# Mus musculus Triml2 – Tripartite motif family-like 2

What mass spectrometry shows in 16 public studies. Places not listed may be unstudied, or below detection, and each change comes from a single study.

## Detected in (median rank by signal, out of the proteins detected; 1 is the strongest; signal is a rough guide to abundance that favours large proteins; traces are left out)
  embryonic stem cells; rank 2700 of 4900 (12 studies, middle half 2100 to 3100)
  gastruloids; rank 2900 of 5000 (1 study)
  pluripotent stem cells; rank 3500 of 7000 (1 study)
  CGR8 cells; rank 3700 of 6000 (1 study)

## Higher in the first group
  2iL to serum/LIF for 1 day vs 2iL, in mouse E14Tg2a embryonic stem cells: 1.9-fold (n=3)

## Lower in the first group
  48 h of epiblast-like cell induction vs untreated, in mouse embryonic stem cells (E14TG2a) differentiated towards epiblast-like cells: 1.7-fold (n=4)
  72 h of epiblast-like cell induction vs untreated, in mouse embryonic stem cells (E14TG2a) differentiated towards epiblast-like cells: 9.4-fold (n=4)
  Klhl13 and Dusp9 heterozygous deletion vs XX wild type, in female 1.8 XX mouse embryonic stem cells: 2-fold (n=6)
  epiblast-like cells (48 h differentiation) vs naive embryonic stem cells, both wild type, in epiblast-like cells differentiated for 48 h from mouse J1 embryonic stem cells vs naive mouse J1 embryonic stem cells cultured in 2i/LIF: 2.2-fold (n=3)
  48 h vs 0 h, in mouse embryonic stem cell-derived gastruloids: 2.1-fold (n=3)
  72 h vs 0 h, in mouse embryonic stem cell-derived gastruloids: quantified only in 0 h (n=3)
  96 h vs 0 h, in mouse embryonic stem cell-derived gastruloids: quantified only in 0 h (n=3)
  120 h vs 0 h, in mouse embryonic stem cell-derived gastruloids: quantified only in 0 h (n=3)

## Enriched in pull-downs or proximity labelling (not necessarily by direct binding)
  BirA*-LSD1 pull-down vs BirA*-NLS, retinoic acid for 24 h, in streptavidin pull-downs from mouse embryonic stem cells stably expressing BirA* fusion proteins: 3-fold (n=4)
  BirA*-LSD1 pull-down vs BirA*-NLS, retinoic acid for 66 h, in streptavidin pull-downs from mouse embryonic stem cells stably expressing BirA* fusion proteins: 3.3-fold (n=4)